# Diablol1, Diablo IAP-binding mitochondrial protein in Rattus norvegicus [D4A7Z5]

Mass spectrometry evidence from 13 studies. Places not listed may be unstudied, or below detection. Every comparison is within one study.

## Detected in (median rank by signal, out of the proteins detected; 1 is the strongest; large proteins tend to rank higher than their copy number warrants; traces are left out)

testis	no. 38 of 4400 (2 studies, 11 to 64)
glomerulus	no. 980 of 6200 (1 study)
atrial cardiomyocytes	no. 840 of 4400 (1 study)
PC12 cells	no. 820 of 3900 (1 study)
bone marrow mesenchymal stromal cells	no. 1200 of 7300 (1 study)
kidney tubules	no. 1200 of 5900 (1 study)
heart	no. 1100 of 4400 (3 studies, 1100 to 2300)
lung	no. 1600 of 7600 (2 studies, 1500 to 1600)
bronchoalveolar lavage fluid	no. 670 of 1100 (1 study)
kidney	no. 1800 of 5100 (3 studies, 550 to 2500)
cardiomyocyte-neuron co-culture	no. 1600 of 2500 (1 study)
trigeminal ganglion	no. 2700 of 4800 (1 study)

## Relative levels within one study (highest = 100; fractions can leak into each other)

testis 100, lung 4, kidney 2

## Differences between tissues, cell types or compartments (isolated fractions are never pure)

lung vs kidney [Rattus norvegicus]: 1.7× higher (n=4)
testis vs kidney [Rattus norvegicus]: 53× higher (n=4)